== Macaca mulatta LASP1 LIM and SH3 domain protein 1 ==

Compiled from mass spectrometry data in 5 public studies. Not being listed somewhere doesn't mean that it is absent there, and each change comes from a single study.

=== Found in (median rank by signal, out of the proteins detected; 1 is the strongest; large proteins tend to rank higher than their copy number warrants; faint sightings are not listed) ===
  spleen | #210 of 6400 (1 study)
  fallopian tube | #280 of 6400 (1 study)
  aortic arch | #240 of 4800 (1 study)
  frontal pole | #320 of 6000 (1 study)
  supramarginal gyrus | #330 of 6200 (1 study)
  superior temporal gyrus | #360 of 6000 (1 study)
  carotid artery | #310 of 4500 (1 study)
  hippocampus | #360 of 5800 (1 study)
  femoral vein | #280 of 3300 (1 study)
  thymus | #410 of 6800 (1 study)
  stomach | #420 of 6600 (1 study)
  skin of back | #390 of 5300 (1 study)
  pancreas | #390 of 5300 (1 study)
  hypothalamus | #430 of 6100 (1 study)
  cecum | #480 of 6500 (1 study)
  ileocecum | #470 of 5300 (1 study)
  thyroid gland | #460 of 5000 (1 study)
  duodenum | #510 of 5900 (1 study)
  uterus | #510 of 4800 (1 study)
  adrenal gland | #630 of 7100 (1 study)
  entorhinal cortex | #280 of 1300 (1 study)
  liver | #610 of 4900 (1 study)
  femoral artery | #560 of 3500 (1 study)
  ovary | #650 of 4400 (1 study)
  kidney | #770 of 5900 (1 study)
  primary visual cortex | #400 of 1200 (1 study)
  pituitary gland | #1000 of 7200 (1 study)
  facial skin | #740 of 3400 (1 study)
  lung | #1200 of 6200 (1 study)
  dorsolateral prefrontal cortex | #530 of 1100 (1 study)
  seminal plasma | #1000 of 1600 (1 study)
  heart | #1700 of 3300 (1 study)

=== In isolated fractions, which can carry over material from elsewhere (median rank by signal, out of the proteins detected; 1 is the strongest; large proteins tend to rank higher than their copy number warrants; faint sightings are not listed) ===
  prefrontal cortex, heat-stable fraction | #46 of 1200 (1 study)

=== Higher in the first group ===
  albumin-depleted amniotic fluid from pregnant rhesus macaques | gestation day 110 vs day 85 | 1.9x (n=7)